== Dolichyl-diphosphooligosaccharide--protein glycosyltransferase subunit STT3B (Stt3b) in Rattus norvegicus [B2RYD7] ==

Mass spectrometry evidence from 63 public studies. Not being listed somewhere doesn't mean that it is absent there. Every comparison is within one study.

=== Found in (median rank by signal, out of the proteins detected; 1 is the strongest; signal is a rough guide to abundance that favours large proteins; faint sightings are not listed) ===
submandibular gland [no. 97 of 4700 (1 study)]
cultured neuronal cells [no. 180 of 6300 (1 study)]
prostate [no. 390 of 3900 (1 study)]
bone marrow mesenchymal stromal cells [no. 680 of 7300 (1 study)]
biotube graft [no. 470 of 1600 (1 study)]
R28 cells [no. 800 of 4200 (1 study)]
liver microtissues [no. 420 of 880 (1 study)]
oligodendrocyte precursor cells [no. 910 of 3400 (1 study)]
cardiomyocyte-neuron co-culture [no. 800 of 2500 (1 study)]
primary hepatocytes [no. 780 of 2200 (1 study)]
RCS cells [no. 1000 of 3400 (1 study)]
atrial cardiomyocytes [no. 1200 of 4400 (1 study)]
PC12 cells [no. 1100 of 3600 (1 study)]
kidney [no. 1600 of 7300 (3 studies, 1300 to 2800)]
NR8383 cells [no. 1500 of 6000 (1 study)]
INS-1E cells [no. 1600 of 6300 (2 studies, 1300 to 1900)]
liver [no. 1300 of 3600 (8 studies, middle half 1200 to 1800)]
cardiomyocytes [no. 1400 of 4000 (3 studies, 1400 to 2100)]
lung [no. 1900 of 7600 (2 studies, 1200 to 2700)]
cardiac fibroblasts [no. 1200 of 2800 (1 study)]
astrocytes [no. 1500 of 3700 (1 study)]
kidney tubules [no. 2000 of 5900 (1 study)]
heart left ventricle [no. 1700 of 3900 (1 study)]
cortical neurons [no. 1600 of 3300 (2 studies, 1000 to 2100)]
hippocampus [no. 2200 of 6800 (4 studies, 2100 to 2900)]
heart primordium [no. 2400 of 7200 (1 study)]
colon [no. 1200 of 1800 (1 study)]
primitive heart tube [no. 2400 of 7100 (1 study)]
neurointermediate lobe of pituitary [no. 2700 of 7400 (2 studies, 2400 to 2900)]
glomerulus [no. 2400 of 6200 (1 study)]
right atrium [no. 2400 of 5700 (1 study)]
left atrium [no. 2400 of 5600 (1 study)]
frontal cortex [no. 2400 of 5800 (2 studies, 2100 to 2700)]
heart [no. 2400 of 5500 (4 studies, 1600 to 2600)]
testis [no. 2200 of 4400 (2 studies, 1900 to 2500)]
left ventricle [no. 2500 of 5400 (1 study)]
right ventricle [no. 2800 of 5300 (1 study)]
INS-1 cells [no. 2800 of 5000 (1 study)]
medial amygdala [no. 2600 of 4500 (1 study)]
trigeminal ganglion [no. 2800 of 4800 (1 study)]
nucleus accumbens [no. 3200 of 5900 (2 studies, 2500 to 3800)]
spermatocytes [no. 2900 of 4300 (1 study)]
cerebellar white matter [no. 3100 of 4900 (1 study)]
Sertoli cells [no. 3000 of 4400 (1 study)]
spinal cord [no. 3700 of 6700 (2 studies, 2800 to 4600)]
medial prefrontal cortex [no. 3100 of 4500 (1 study)]

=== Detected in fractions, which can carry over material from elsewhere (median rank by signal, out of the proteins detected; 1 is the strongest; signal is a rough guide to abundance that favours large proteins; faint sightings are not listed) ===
cortical neurons, cell surface [no. 240 of 830 (1 study)]
liver, microsomes [no. 660 of 5400 (1 study)]
INS-1E cells, membranes [no. 880 of 9300 (1 study)]
L6 myoblasts, membranes [no. 760 of 6200 (1 study)]
frontal cortex, synaptosomes [no. 1300 of 6700 (1 study)]
INS-1E cells, nucleus [no. 2500 of 9300 (1 study)]

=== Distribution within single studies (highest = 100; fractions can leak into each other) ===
fractions of INS-1E cells: membranes 100, whole 38, nucleus 26

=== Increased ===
angiotumoroid (tumor cells plus microvascular fragments) vs tumor cell spheroid, in angiotumoroids of primary rat breast tumor cells co-cultured with adipose-derived microvascular fragments in low-attachment culture vs spheroids of primary rat breast tumor cells grown in low-attachment culture: 1.8× (n=4)

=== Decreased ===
thapsigargin 200 nM (16 h) vs untreated, in rat INS-1E insulinoma cells: 1.5× (n=2)
thapsigargin 200 nM (24 h) vs untreated, in rat INS-1E insulinoma cells: 1.6× (n=2)
3 days of differentiation vs undifferentiated myoblasts, in membrane-enriched fraction of rat L6 myoblast cell line differentiated into myotubes: 1.5× (n=3)
7-day myotubes vs undifferentiated myoblasts, in membrane-enriched fraction of rat L6 myoblast cell line differentiated into myotubes: 2.2× (n=3)

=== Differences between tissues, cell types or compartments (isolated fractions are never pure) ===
membrane fraction vs total lysate, in Rattus norvegicus INS-1E cells: 2.1× higher (n=3)
kidney vs liver, in Rattus norvegicus: 2× lower (n=3)